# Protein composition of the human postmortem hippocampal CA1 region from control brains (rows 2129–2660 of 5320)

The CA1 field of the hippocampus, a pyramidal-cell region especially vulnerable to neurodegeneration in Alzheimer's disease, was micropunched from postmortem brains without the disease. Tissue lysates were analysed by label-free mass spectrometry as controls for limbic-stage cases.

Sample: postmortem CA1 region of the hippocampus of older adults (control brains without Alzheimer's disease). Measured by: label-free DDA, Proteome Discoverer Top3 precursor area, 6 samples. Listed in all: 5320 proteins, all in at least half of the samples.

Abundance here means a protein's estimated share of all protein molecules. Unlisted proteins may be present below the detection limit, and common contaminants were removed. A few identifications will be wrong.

rank	gene_name	protein	amount (ppm)
2129	DMWD	Dystrophia myotonica WD repeat-containing protein	48
2130	NUDCD3	NudC domain-containing protein 3	48
2131	SEPTIN10	Septin-10	48
2132	D2HGDH	D-2-hydroxyglutarate dehydrogenase, mitochondrial	48
2133	ILVBL	2-hydroxyacyl-CoA lyase 2	48
2134	LCP1	Plastin-2	48
2135	ACIN1	Apoptotic chromatin condensation inducer in the nucleus	47
2136	UBE2K	Ubiquitin-conjugating enzyme E2 K	47
2137	ACSF3	Malonate--CoA ligase ACSF3, mitochondrial	47
2138	C6orf136	Uncharacterized protein C6orf136	47
2139	PELO	Protein pelota homolog	47
2140	CCDC85B	Coiled-coil domain-containing protein 85B	47
2141	LYPLA2	Acyl-protein thioesterase 2	47
2142	AGFG1	Arf-GAP domain and FG repeat-containing protein 1	47
2143	PSMB4	Proteasome subunit beta type-4	47
2144	PTEN	Phosphatidylinositol 3,4,5-trisphosphate 3-phosphatase and dual-specificity protein phosphatase PTEN	47
2145	AQP1	Aquaporin-1	47
2146	TXNRD2	Thioredoxin reductase 2, mitochondrial	47
2147	DIABLO	Diablo IAP-binding mitochondrial protein	47
2148	NDEL1	Nuclear distribution protein nudE-like 1	47
2149	KTN1	Kinectin	47
2150	ZFR	Zinc finger RNA-binding protein	47
2151	IGLON5	IgLON family member 5	47
2152	CIRBP	Cold-inducible RNA-binding protein	47
2153	DDX6	Probable ATP-dependent RNA helicase DDX6	46
2154	RGS6	Regulator of G-protein signaling 6	46
2155	DNAJC13	DnaJ homolog subfamily C member 13	46
2156	AP3M2	AP-3 complex subunit mu-2	46
2157	ADAR	Double-stranded RNA-specific adenosine deaminase	46
2158	EDIL3	EGF-like repeat and discoidin I-like domain-containing protein 3	46
2159	ISOC2	Isochorismatase domain-containing protein 2	46
2160	BOLA2	BolA-like protein 2	46
2161	NRP1	Neuropilin-1	46
2162	CYBRD1	Plasma membrane ascorbate-dependent reductase CYBRD1	46
2163	COA6	Cytochrome c oxidase assembly factor 6 homolog	46
2164	ETHE1	Persulfide dioxygenase ETHE1, mitochondrial	46
2165	CHMP7	Charged multivesicular body protein 7	46
2166	VPS13D	Intermembrane lipid transfer protein VPS13D	46
2167	ABCA2	ATP-binding cassette sub-family A member 2	46
2168	SNX29	Sorting nexin-29	46
2169	CRTC1	CREB-regulated transcription coactivator 1	46
2170	CMAS	N-acylneuraminate cytidylyltransferase	46
2171	STT3A	Dolichyl-diphosphooligosaccharide--protein glycosyltransferase subunit STT3A	46
2172	HNMT	Histamine N-methyltransferase	45
2173	SNX15	Sorting nexin-15	45
2174	PHYHD1	Phytanoyl-CoA dioxygenase domain-containing protein 1	45
2175	CAVIN2	Caveolae-associated protein 2	45
2176	GCAT	2-amino-3-ketobutyrate coenzyme A ligase, mitochondrial	45
2177	SNRPD2	Small nuclear ribonucleoprotein Sm D2	45
2178	PPP1R2	Protein phosphatase inhibitor 2	45
2179	ATG2B	Autophagy-related protein 2 homolog B	45
2180	PPA1	Inorganic pyrophosphatase	45
2181	SRSF4	Serine/arginine-rich splicing factor 4	45
2182	ADCY1	Adenylate cyclase type 1	45
2183	SLC7A14	Solute carrier family 7 member 14	45
2184	CLVS1	Clavesin-1	45
2185	SUOX	Sulfite oxidase, mitochondrial	45
2186	VAMP1	Vesicle-associated membrane protein 1	45
2187	SDCBP	Syntenin-1	45
2188	RDH11	Retinol dehydrogenase 11	45
2189	ACSL1	Long-chain-fatty-acid--CoA ligase 1	45
2190	MCF2L	Guanine nucleotide exchange factor DBS	45
2191	VPS33A	Vacuolar protein sorting-associated protein 33A	45
2192	ATG16L1	Autophagy-related protein 16-1	45
2193	ALDH3A2	Aldehyde dehydrogenase family 3 member A2	45
2194	SMARCC2	SWI/SNF complex subunit SMARCC2	45
2195	DARS2	Aspartate--tRNA ligase, mitochondrial	45
2196	KIF3B	Kinesin-like protein KIF3B	45
2197	PTMA	Prothymosin alpha	45
2198	PTP4A2	Protein tyrosine phosphatase type IVA 2	44
2199	SLC15A2	Solute carrier family 15 member 2	44
2200	DHX30	ATP-dependent RNA helicase DHX30	44
2201	ABL2	Tyrosine-protein kinase ABL2	44
2202	CNBP	CCHC-type zinc finger nucleic acid binding protein	44
2203	ECHDC1	Ethylmalonyl-CoA decarboxylase	44
2204	RPL30	Large ribosomal subunit protein eL30	44
2205	SRRT	Serrate RNA effector molecule homolog	44
2206	LDHA	L-lactate dehydrogenase A chain	44
2207	BSCL2	Seipin	44
2208	TCHH	Trichohyalin	44
2209	NISCH	Nischarin	44
2210	CBR3	Carbonyl reductase [NADPH] 3	44
2211	VTI1A	Vesicle transport through interaction with t-SNAREs homolog 1A	44
2212	RCAN1	Calcipressin-1	44
2213	WDR44	WD repeat-containing protein 44	44
2214	H1-10	Histone H1.10	44
2215	PSME1	Proteasome activator complex subunit 1	43
2216	CADPS2	Calcium-dependent secretion activator 2	43
2217	PSIP1	PC4 and SFRS1-interacting protein	43
2218	MLF1	Myeloid leukemia factor 1	43
2219	FUBP3	Far upstream element-binding protein 3	43
2220	HYCC2	Hyccin 2	43
2221	PPOX	Protoporphyrinogen oxidase	43
2222	MEAK7	MTOR-associated protein MEAK7	43
2223	ADAM10	Disintegrin and metalloproteinase domain-containing protein 10	43
2224	VPS33B	Vacuolar protein sorting-associated protein 33B	43
2225	CACNB4	Voltage-dependent L-type calcium channel subunit beta-4	43
2226	NELL2	Protein kinase C-binding protein NELL2	43
2227	FBL	rRNA 2'-O-methyltransferase fibrillarin	43
2228	HMGN3	High mobility group nucleosome-binding domain-containing protein 3	43
2229	CTPS1	CTP synthase 1	43
2230	TRAPPC10	Trafficking protein particle complex subunit 10	43
2231	PCYOX1L	Prenylcysteine oxidase 1-like	43
2232	LZIC	Protein LZIC	43
2233	HNRNPUL1	Heterogeneous nuclear ribonucleoprotein U-like protein 1	43
2234	ITIH2	Inter-alpha-trypsin inhibitor heavy chain H2	43
2235	SLC25A24	Mitochondrial adenyl nucleotide antiporter SLC25A24	43
2236	CYP46A1	Cholesterol 24-hydroxylase	43
2237	MAN2C1	Alpha-mannosidase 2C1	43
2238	EIF2AK2	Interferon-induced, double-stranded RNA-activated protein kinase	43
2239	ACSL4	Long-chain-fatty-acid--CoA ligase 4	43
2240	NUDT21	Cleavage and polyadenylation specificity factor subunit 5	43
2241	ENTPD2	Ectonucleoside triphosphate diphosphohydrolase 2	43
2242	MTX2	Metaxin-2	42
2243	ARFGEF2	Brefeldin A-inhibited guanine nucleotide-exchange protein 2	42
2244	KCTD4	BTB/POZ domain-containing protein KCTD4	42
2245	HDGFL3	Hepatoma-derived growth factor-related protein 3	42
2246	KIF5A	Kinesin heavy chain isoform 5A	42
2247	RAB4A	Ras-related protein Rab-4A	42
2248	PLEKHA6	Pleckstrin homology domain-containing family A member 6	42
2249	CAPZB	F-actin-capping protein subunit beta	42
2250	PPFIA1	Liprin-alpha-1	42
2251	LGI1	Leucine-rich glioma-inactivated protein 1	42
2252	SGTA	Small glutamine-rich tetratricopeptide repeat-containing protein alpha	42
2253	GPC1	Glypican-1	42
2254	RANGAP1	Ran GTPase-activating protein 1	42
2255	NRBP2	Nuclear receptor-binding protein 2	42
2256	VPS26C	Vacuolar protein sorting-associated protein 26C	42
2257	ARFGEF1	Brefeldin A-inhibited guanine nucleotide-exchange protein 1	42
2258	MARK3	MAP/microtubule affinity-regulating kinase 3	42
2259	IGFBP5	Insulin-like growth factor-binding protein 5	42
2260	REPS2	RalBP1-associated Eps domain-containing protein 2	42
2261	ATP1B3	Sodium/potassium-transporting ATPase subunit beta-3	42
2262	PPM1B	Protein phosphatase 1B	42
2263	U2AF1	Splicing factor U2AF 35 kDa subunit	42
2264	DLGAP2	Disks large-associated protein 2	42
2265	TRIP12	E3 ubiquitin-protein ligase TRIP12	42
2266	GPX1	Glutathione peroxidase 1	42
2267	ATAT1	Alpha-tubulin N-acetyltransferase 1	42
2268	PPM1H	Protein phosphatase 1H	42
2269	RELA	Transcription factor p65	42
2270	MAST3	Microtubule-associated serine/threonine-protein kinase 3	41
2271	DIAPH1	Protein diaphanous homolog 1	41
2272	HSD17B8	(3R)-3-hydroxyacyl-CoA dehydrogenase	41
2273	PNN	Pinin	41
2274	MARK1	Serine/threonine-protein kinase MARK1	41
2275	ARHGEF37	Rho guanine nucleotide exchange factor 37	41
2276	STAMBP	STAM-binding protein	41
2277	MYG1	MYG1 exonuclease	41
2278	TMEM245	Transmembrane protein 245	41
2279	DHCR7	7-dehydrocholesterol reductase	41
2280	TIMM13	Mitochondrial import inner membrane translocase subunit Tim13	41
2281	AGT	Angiotensinogen	41
2282	TIPRL	TIP41-like protein	41
2283	CHN1	N-chimaerin	41
2284	DYNC1I2	Cytoplasmic dynein 1 intermediate chain 2	41
2285	SEZ6L	Seizure 6-like protein	41
2286	PLXNC1	Plexin-C1	41
2287	LSM14B	Protein LSM14 homolog B	41
2288	CAMLG	Guided entry of tail-anchored proteins factor CAMLG	41
2289	AKT3	RAC-gamma serine/threonine-protein kinase	41
2290	YOD1	Ubiquitin thioesterase OTU1	41
2291	FAH	Fumarylacetoacetase	41
2292	LRRC4B	Leucine-rich repeat-containing protein 4B	41
2293	ABCF2	ATP-binding cassette sub-family F member 2	41
2294	SCD5	Stearoyl-CoA desaturase 5	41
2295	GAD1	Glutamate decarboxylase 1	41
2296	ZFYVE1	Zinc finger FYVE domain-containing protein 1	41
2297	RDH14	Retinol dehydrogenase 14	41
2298	SEC62	Translocation protein SEC62	41
2299	CLINT1	Clathrin interactor 1	41
2300	SLC32A1	Vesicular inhibitory amino acid transporter	41
2301	GYG1	Glycogenin-1	41
2302	USP11	Ubiquitin carboxyl-terminal hydrolase 11	41
2303	CUL1	Cullin-1	41
2304	POMGNT2	Protein O-linked-mannose beta-1,4-N-acetylglucosaminyltransferase 2	41
2305	VTN	Vitronectin	41
2306	RPLP0	Large ribosomal subunit protein uL10	41
2307	ABCB8	Mitochondrial potassium channel ATP-binding subunit	41
2308	CAMK1	Calcium/calmodulin-dependent protein kinase type 1	41
2309	SRSF9	Serine/arginine-rich splicing factor 9	40
2310	ADGRB3	Adhesion G protein-coupled receptor B3	40
2311	AIMP1	Aminoacyl tRNA synthase complex-interacting multifunctional protein 1	40
2312	FAF1	FAS-associated factor 1	40
2313	RAD23A	UV excision repair protein RAD23 homolog A	40
2314	HNRNPDL	Heterogeneous nuclear ribonucleoprotein D-like	40
2315	MRTFB	Myocardin-related transcription factor B	40
2316	CFB	Complement factor B	40
2317	HNRNPH1	Heterogeneous nuclear ribonucleoprotein H	40
2318	ACSBG1	Long-chain-fatty-acid--CoA ligase ACSBG1	40
2319	EHD4	EH domain-containing protein 4	40
2320	THNSL1	Threonine synthase-like 1	40
2321	EXOC7	Exocyst complex component 7	40
2322	FXR2	RNA-binding protein FXR2	40
2323	PFDN2	Prefoldin subunit 2	40
2324	LYRM4	LYR motif-containing protein 4	40
2325	ACAT1	Acetyl-CoA acetyltransferase, mitochondrial	40
2326	GTF2I	General transcription factor II-I	40
2327	MRPL4	Large ribosomal subunit protein uL4m	40
2328	C11orf54	Ester hydrolase C11orf54	40
2329	DIP2C	Disco-interacting protein 2 homolog C	40
2330	A1BG	Alpha-1B-glycoprotein	40
2331	SORL1	Sortilin-related receptor	40
2332	YJEFN3	YjeF N-terminal domain-containing protein 3	40
2333	ICA1	Islet cell autoantigen 1	40
2334	SIRT3	NAD-dependent protein deacetylase sirtuin-3, mitochondrial	40
2335	TRAPPC9	Trafficking protein particle complex subunit 9	40
2336	ADCY2	Adenylate cyclase type 2	40
2337	NUP205	Nuclear pore complex protein Nup205	40
2338	SRRM2	Serine/arginine repetitive matrix protein 2	40
2339	SORBS2	Sorbin and SH3 domain-containing protein 2	39
2340	LRRC8A	Volume-regulated anion channel subunit LRRC8A	39
2341	TECPR1	Tectonin beta-propeller repeat-containing protein 1	39
2342	NUP93	Nuclear pore complex protein Nup93	39
2343	IGHM	Immunoglobulin heavy constant mu	39
2344	M6PR	Cation-dependent mannose-6-phosphate receptor	39
2345	TCOF1	Treacle protein	39
2346	INPP1	Inositol polyphosphate 1-phosphatase	39
2347	RAB6D	Ras-related protein Rab-6D	39
2348	TSNAX	Translin-associated protein X	39
2349	UBL4A	Ubiquitin-like protein 4A	39
2350	DIRAS1	GTP-binding protein Di-Ras1	39
2351	BCAM	Basal cell adhesion molecule	39
2352	CTBP2	C-terminal-binding protein 2	39
2353	CAPG	Macrophage-capping protein	39
2354	UMPS	Uridine 5'-monophosphate synthase	39
2355	AGPAT3	1-acyl-sn-glycerol-3-phosphate acyltransferase gamma	39
2356	SLMAP	Sarcolemmal membrane-associated protein	39
2357	NAE1	NEDD8-activating enzyme E1 regulatory subunit	39
2358	HIBCH	3-hydroxyisobutyryl-CoA hydrolase, mitochondrial	39
2359	MPRIP	Myosin phosphatase Rho-interacting protein	39
2360	APOD	Apolipoprotein D	39
2361	CLPTM1	Putative lipid scramblase CLPTM1	39
2362	SESTD1	SEC14 domain and spectrin repeat-containing protein 1	39
2363	FHIT	Bis(5'-adenosyl)-triphosphatase	39
2364	LUC7L2	Putative RNA-binding protein Luc7-like 2	39
2365	PRXL2B	Prostamide/prostaglandin F synthase	39
2366	GPRC5B	G-protein coupled receptor family C group 5 member B	39
2367	SPRYD4	SPRY domain-containing protein 4	39
2368	DDX19B	ATP-dependent RNA helicase DDX19B	39
2369	RAB2B	Ras-related protein Rab-2B	39
2370	HOMER3	Homer protein homolog 3	39
2371	FKBP5	Peptidyl-prolyl cis-trans isomerase FKBP5	38
2372	VTI1B	Vesicle transport through interaction with t-SNAREs homolog 1B	38
2373	REPS1	RalBP1-associated Eps domain-containing protein 1	38
2374	GANAB	Neutral alpha-glucosidase AB	38
2375	STAT3	Signal transducer and activator of transcription 3	38
2376	SAFB	Scaffold attachment factor B1	38
2377	ABRAXAS2	BRISC complex subunit Abraxas 2	38
2378	CDC42EP4	Cdc42 effector protein 4	38
2379	BLVRA	Biliverdin reductase A	38
2380	NAA10	N-alpha-acetyltransferase 10	38
2381	NAXE	NAD(P)H-hydrate epimerase	38
2382	GRN	Progranulin	38
2383	RUVBL1	RuvB-like 1	38
2384	DLGAP4	Disks large-associated protein 4	38
2385	NDRG3	Protein NDRG3	38
2386	FBN1	Fibrillin-1	38
2387	MAPK8IP1	C-Jun-amino-terminal kinase-interacting protein 1	38
2388	NLN	Neurolysin, mitochondrial	38
2389	MAP3K5	Mitogen-activated protein kinase kinase kinase 5	38
2390	STXBP3	Syntaxin-binding protein 3	38
2391	BCAT1	Branched-chain-amino-acid aminotransferase, cytosolic	38
2392	ADGRB2	Adhesion G protein-coupled receptor B2	38
2393	SYT17	Synaptotagmin-17	38
2394	ACSL3	Fatty acid CoA ligase Acsl3	38
2395	PMM1	Phosphomannomutase 1	38
2396	PLS3	Plastin-3	38
2397	SNRPD1	Small nuclear ribonucleoprotein Sm D1	38
2398	PLD1	Phospholipase D1	38
2399	HERC4	Probable E3 ubiquitin-protein ligase HERC4	38
2400	PANK2	Pantothenate kinase 2, mitochondrial	38
2401	NQO1	NAD(P)H dehydrogenase [quinone] 1	38
2402	CDH4	Cadherin-4	38
2403	NLRX1	NLR family member X1	38
2404	SLC17A6	Vesicular glutamate transporter 2	38
2405	FAM241B	Protein FAM241B	38
2406	SOD3	Extracellular superoxide dismutase [Cu-Zn]	38
2407	DLG2	Disks large homolog 2	38
2408	VAC14	Protein VAC14 homolog	38
2409	B2M	Beta-2-microglobulin	37
2410	UBR2	E3 ubiquitin-protein ligase UBR2	37
2411	HBS1L	HBS1-like protein	37
2412	SNRPD3	Small nuclear ribonucleoprotein Sm D3	37
2413	RBM25	RNA-binding protein 25	37
2414	GPR37	Prosaposin receptor GPR37	37
2415	GNB1L	Guanine nucleotide-binding protein subunit beta-like protein 1	37
2416	TIGAR	Fructose-2,6-bisphosphatase TIGAR	37
2417	VIPAS39	Spermatogenesis-defective protein 39 homolog	37
2418	LETMD1	LETM1 domain-containing protein 1	37
2419	LNPK	Endoplasmic reticulum junction formation protein lunapark	37
2420	SYT7	Synaptotagmin-7	37
2421	STRN4	Striatin-4	37
2422	NIF3L1	NIF3-like protein 1	37
2423	CCDC136	Coiled-coil domain-containing protein 136	37
2424	GET4	Golgi to ER traffic protein 4 homolog	37
2425	CRBN	Protein cereblon	37
2426	LRRC57	Leucine-rich repeat-containing protein 57	37
2427	USP24	Ubiquitin carboxyl-terminal hydrolase 24	37
2428	IPO5	Importin-5	37
2429	RABGEF1	Rab5 GDP/GTP exchange factor	37
2430	SERPINE2	Glia-derived nexin	37
2431	COPE	Coatomer subunit epsilon	36
2432	RHOC	Rho-related GTP-binding protein RhoC	36
2433	PTPN9	Tyrosine-protein phosphatase non-receptor type 9	36
2434	CTSZ	Cathepsin Z	36
2435	RASAL2	Ras GTPase-activating protein nGAP	36
2436	GFRA2	GDNF family receptor alpha-2	36
2437	OGFR	Opioid growth factor receptor	36
2438	PRICKLE2	Prickle-like protein 2	36
2439	ARHGEF6	Rho guanine nucleotide exchange factor 6	36
2440	RBMX	RNA-binding motif protein, X chromosome	36
2441	EIF3J	Eukaryotic translation initiation factor 3 subunit J	36
2442	STX6	Syntaxin-6	36
2443	TARS3	Threonine--tRNA ligase 2, cytoplasmic	36
2444	AGFG2	Arf-GAP domain and FG repeat-containing protein 2	36
2445	UBA5	Ubiquitin-like modifier-activating enzyme 5	36
2446	PSMA2	Proteasome subunit alpha type-2	36
2447	RAB8A	Ras-related protein Rab-8A	36
2448	POMK	Protein O-mannose kinase	36
2449	TRAPPC12	Trafficking protein particle complex subunit 12	36
2450	PCDH9	Protocadherin-9	36
2451	TENM4	Teneurin-4	36
2452	MYO1C	Unconventional myosin-Ic	36
2453	SEC24C	Protein transport protein Sec24C	36
2454	TRIM47	E3 ubiquitin-protein ligase TRIM47	36
2455	CLCN6	H(+)/Cl(-) exchange transporter 6	36
2456	CFH	Complement factor H	36
2457	PITPNM3	Membrane-associated phosphatidylinositol transfer protein 3	36
2458	WIPF2	WAS/WASL-interacting protein family member 2	36
2459	EEA1	Early endosome antigen 1	36
2460	ABHD11	sn-1-specific diacylglycerol lipase ABHD11	36
2461	STK38L	Serine/threonine-protein kinase 38-like	35
2462	HTRA2	Serine protease HTRA2, mitochondrial	35
2463	ATP13A1	Endoplasmic reticulum transmembrane helix translocase	35
2464	ZRANB2	Zinc finger Ran-binding domain-containing protein 2	35
2465	AARS2	Alanine--tRNA ligase, mitochondrial	35
2466	PAXX	Protein PAXX	35
2467	LMNB1	Lamin-B1	35
2468	TM7SF2	Delta(14)-sterol reductase TM7SF2	35
2469	TTC9B	Tetratricopeptide repeat protein 9B	35
2470	STXBP6	Syntaxin-binding protein 6	35
2471	NSMF	NMDA receptor synaptonuclear signaling and neuronal migration factor	35
2472	TBC1D4	TBC1 domain family member 4	35
2473	MOB4	MOB-like protein phocein	35
2474	SQSTM1	Sequestosome-1	35
2475	LMTK3	Serine/threonine-protein kinase LMTK3	35
2476	PSMA4	Proteasome subunit alpha type-4	35
2477	CCDC43	Coiled-coil domain-containing protein 43	35
2478	RAB23	Ras-related protein Rab-23	35
2479	GSTM1	Glutathione S-transferase Mu 1	35
2480	GMPS	GMP synthase [glutamine-hydrolyzing]	35
2481	YLPM1	YLP motif-containing protein 1	35
2482	MMAB	Corrinoid adenosyltransferase MMAB	35
2483	SNX32	Sorting nexin-32	35
2484	TAOK2	Serine/threonine-protein kinase TAO2	35
2485	WWOX	WW domain-containing oxidoreductase	35
2486	EIF2S3	Eukaryotic translation initiation factor 2 subunit 3	34
2487	EFTUD2	116 kDa U5 small nuclear ribonucleoprotein component	34
2488	RPS26	Small ribosomal subunit protein eS26	34
2489	MTAP	S-methyl-5'-thioadenosine phosphorylase	34
2490	RB1CC1	RB1-inducible coiled-coil protein 1	34
2491	NKIRAS1	NF-kappa-B inhibitor-interacting Ras-like protein 1	34
2492	SEL1L	Protein sel-1 homolog 1	34
2493	ARHGAP26	Rho GTPase-activating protein 26	34
2494	SACS	Sacsin	34
2495	TESC	Calcineurin B homologous protein 3	34
2496	USP32	Ubiquitin carboxyl-terminal hydrolase 32	34
2497	TMEM106B	Transmembrane protein 106B	34
2498	ECPAS	Proteasome adapter and scaffold protein ECM29	34
2499	EIF5	Eukaryotic translation initiation factor 5	34
2500	SGPL1	Sphingosine-1-phosphate lyase 1	34
2501	VPS16	Vacuolar protein sorting-associated protein 16 homolog	34
2502	PMPCB	Mitochondrial-processing peptidase subunit beta	34
2503	CROCC	Rootletin	34
2504	PITPNC1	Cytoplasmic phosphatidylinositol transfer protein 1	34
2505	KIAA1549L	UPF0606 protein KIAA1549L	34
2506	AGPAT4	1-acyl-sn-glycerol-3-phosphate acyltransferase delta	34
2507	TRA2A	Transformer-2 protein homolog alpha	34
2508	GATD1	Glutamine amidotransferase-like class 1 domain-containing protein 1	34
2509	KARS1	Lysine--tRNA ligase	34
2510	PARVA	Alpha-parvin	34
2511	CELF2	CUGBP Elav-like family member 2	34
2512	COPG1	Coatomer subunit gamma-1	34
2513	CD99L2	CD99 antigen-like protein 2	34
2514	KSR1	Kinase suppressor of Ras 1	34
2515	PDF	Peptide deformylase, mitochondrial	34
2516	SERPING1	Plasma protease C1 inhibitor	34
2517	ECI1	Enoyl-CoA delta isomerase 1, mitochondrial	34
2518	SCYL1	N-terminal kinase-like protein	34
2519	SERAC1	Protein SERAC1	34
2520	DNAJC3	DnaJ homolog subfamily C member 3	34
2521	TBK1	Serine/threonine-protein kinase TBK1	33
2522	SSB	Lupus La protein	33
2523	WDR26	WD repeat-containing protein 26	33
2524	PLA2G6	85/88 kDa calcium-independent phospholipase A2	33
2525	LRRC59	Leucine-rich repeat-containing protein 59	33
2526	COQ10B	Coenzyme Q-binding protein COQ10 homolog B, mitochondrial	33
2527	TATDN1	Deoxyribonuclease TATDN1	33
2528	WASF2	Actin-binding protein WASF2	33
2529	TMEM33	Transmembrane protein 33	33
2530	CPT1C	Palmitoyl thioesterase CPT1C	33
2531	GOLPH3	Golgi phosphoprotein 3	33
2532	PITPNA	Phosphatidylinositol transfer protein alpha isoform	33
2533	SERPINB9	Serpin B9	33
2534	COG5	Conserved oligomeric Golgi complex subunit 5	33
2535	PTDSS1	Phosphatidylserine synthase 1	33
2536	LTF	Lactotransferrin	33
2537	UBE3A	Ubiquitin-protein ligase E3A	33
2538	PLXNB2	Plexin-B2	33
2539	CHMP1A	Charged multivesicular body protein 1a	33
2540	EFR3B	Protein EFR3 homolog B	33
2541	DHX36	ATP-dependent DNA/RNA helicase DHX36	33
2542	SORT1	Sortilin	32
2543	TMEM9B	Transmembrane protein 9B	32
2544	CERT1	Ceramide transfer protein	32
2545	MYL6B	Myosin light chain 6B	32
2546	CCS	Copper chaperone for superoxide dismutase	32
2547	HSBP1	Heat shock factor-binding protein 1	32
2548	CASP3	Caspase-3	32
2549	SURF4	Surfeit locus protein 4	32
2550	ARFIP2	Arfaptin-2	32
2551	DDOST	Dolichyl-diphosphooligosaccharide--protein glycosyltransferase 48 kDa subunit	32
2552	SH3BP1	SH3 domain-binding protein 1	32
2553	TOMM22	Mitochondrial import receptor subunit TOM22 homolog	32
2554	TMX1	Thioredoxin-related transmembrane protein 1	32
2555	AIFM3	Apoptosis-inducing factor 3	32
2556	SVOP	Synaptic vesicle 2-related protein	32
2557	KATNAL1	Katanin p60 ATPase-containing subunit A-like 1	32
2558	CDC42EP1	Cdc42 effector protein 1	32
2559	CLCN3	H(+)/Cl(-) exchange transporter 3	32
2560	REEP1	Receptor expression-enhancing protein 1	32
2561	IDH3B	Isocitrate dehydrogenase [NAD] subunit beta, mitochondrial	32
2562	CYB5R2	NADH-cytochrome b5 reductase 2	32
2563	COPG2	Coatomer subunit gamma-2	32
2564	NECAB1	N-terminal EF-hand calcium-binding protein 1	32
2565	MYL6	Myosin light polypeptide 6	32
2566	ATG9A	Autophagy-related protein 9A	32
2567	DAB1	Disabled homolog 1	32
2568	TFRC	Transferrin receptor protein 1	32
2569	ILDR2	Immunoglobulin-like domain-containing receptor 2	32
2570	RAP2A	Ras-related protein Rap-2a	32
2571	SLC4A3	Anion exchange protein 3	32
2572	KLHL26	Kelch-like protein 26	32
2573	OCIAD2	OCIA domain-containing protein 2	32
2574	NOS1	Nitric oxide synthase 1	32
2575	LAMB1	Laminin subunit beta-1	32
2576	SRPRA	Signal recognition particle receptor subunit alpha	32
2577	OPHN1	Oligophrenin-1	32
2578	TBC1D1	TBC1 domain family member 1	32
2579	MRPL18	Large ribosomal subunit protein uL18m	32
2580	NPM1	Nucleophosmin	31
2581	ARHGAP32	Rho GTPase-activating protein 32	31
2582	PDK2	[Pyruvate dehydrogenase (acetyl-transferring)] kinase isozyme 2, mitochondrial	31
2583	TCERG1	Transcription elongation regulator 1	31
2584	CARM1	Histone-arginine methyltransferase CARM1	31
2585	HRAS	GTPase HRas	31
2586	SLC25A13	Electrogenic aspartate/glutamate antiporter SLC25A13, mitochondrial	31
2587	SLC24A2	Sodium/potassium/calcium exchanger 2	31
2588	STX17	Syntaxin-17	31
2589	RALGAPA1	Ral GTPase-activating protein subunit alpha-1	31
2590	PTGR1	Prostaglandin reductase 1	31
2591	HECTD1	E3 ubiquitin-protein ligase HECTD1	31
2592	PRRT1	Proline-rich transmembrane protein 1	31
2593	PAK3	Serine/threonine-protein kinase PAK 3	31
2594	EFR3A	Protein EFR3 homolog A	31
2595	BUB3	Mitotic checkpoint protein BUB3	31
2596	AP2A2	AP-2 complex subunit alpha-2	31
2597	PTPN1	Tyrosine-protein phosphatase non-receptor type 1	31
2598	STRN3	Striatin-3	31
2599	UBR1	E3 ubiquitin-protein ligase UBR1	31
2600	RCC2	Protein RCC2	31
2601	CADPS	Calcium-dependent secretion activator 1	31
2602	ATL2	Atlastin-2	31
2603	DAGLA	Diacylglycerol lipase-alpha	31
2604	SORCS3	VPS10 domain-containing receptor SorCS3	31
2605	PIR	Pirin	31
2606	LSM3	U6 snRNA-associated Sm-like protein LSm3	31
2607	UBQLN1	Ubiquilin-1	31
2608	CYTH1	Cytohesin-1	31
2609	LPCAT4	Lysophospholipid acyltransferase LPCAT4	31
2610	RASA1	Ras GTPase-activating protein 1	31
2611	NRXN2	Neurexin-2	31
2612	TRNT1	CCA tRNA nucleotidyltransferase 1, mitochondrial	31
2613	CXADR	Coxsackievirus and adenovirus receptor	31
2614	TRHDE	Thyrotropin-releasing hormone-degrading ectoenzyme	31
2615	GGA3	ADP-ribosylation factor-binding protein GGA3	31
2616	EMC2	ER membrane protein complex subunit 2	31
2617	HCCS	Holocytochrome c-type synthase	30
2618	IGSF1	Immunoglobulin superfamily member 1	30
2619	ANO6	Anoctamin-6	30
2620	FAHD2A	Oxaloacetate tautomerase FAHD2A, mitochondrial	30
2621	ORM2	Alpha-1-acid glycoprotein 2	30
2622	PSPH	Phosphoserine phosphatase	30
2623	MRPS7	Small ribosomal subunit protein uS7m	30
2624	ASTN1	Astrotactin-1	30
2625	POTEF	POTE ankyrin domain family member F	30
2626	EIF2B5	Translation initiation factor eIF2B subunit epsilon	30
2627	SUN2	SUN domain-containing protein 2	30
2628	MLEC	Malectin	30
2629	PRPF6	Pre-mRNA-processing factor 6	30
2630	EIF3M	Eukaryotic translation initiation factor 3 subunit M	30
2631	ETF1	Eukaryotic peptide chain release factor subunit 1	30
2632	SCAMP2	Secretory carrier-associated membrane protein 2	30
2633	FDFT1	Squalene synthase	30
2634	PTPN11	Tyrosine-protein phosphatase non-receptor type 11	30
2635	HSPBP1	Hsp70-binding protein 1	30
2636	SERINC1	Serine incorporator 1	30
2637	IGHV3-15	Immunoglobulin heavy variable 3-15	30
2638	MARCHF5	E3 ubiquitin-protein ligase MARCHF5	30
2639	ERLEC1	Endoplasmic reticulum lectin 1	30
2640	RBMXL1	RNA binding motif protein, X-linked-like-1	30
2641	SYVN1	E3 ubiquitin-protein ligase synoviolin	30
2642	EIF3K	Eukaryotic translation initiation factor 3 subunit K	30
2643	C9	Complement component C9	30
2644	PNKD	Probable thioesterase PNKD	30
2645	SWAP70	Switch-associated protein 70	30
2646	RNF170	E3 ubiquitin-protein ligase RNF170	30
2647	BAG5	BAG family molecular chaperone regulator 5	30
2648	RAB5A	Ras-related protein Rab-5A	30
2649	ACAP2	Arf-GAP with coiled-coil, ANK repeat and PH domain-containing protein 2	30
2650	FERRY3	Ferry endosomal RAB5 effector complex subunit 3	30
2651	BMPR2	Bone morphogenetic protein receptor type-2	30
2652	GGA1	ADP-ribosylation factor-binding protein GGA1	30
2653	TSPAN15	Tetraspanin-15	30
2654	AIFM2	Ferroptosis suppressor protein 1	29
2655	CCDC93	Coiled-coil domain-containing protein 93	29
2656	LMAN2	Vesicular integral-membrane protein VIP36	29
2657	TSC1	Hamartin	29
2658	ITGB1	Integrin beta-1	29
2659	DOC2A	Double C2-like domain-containing protein alpha	29
2660	ADSL	Adenylosuccinate lyase	29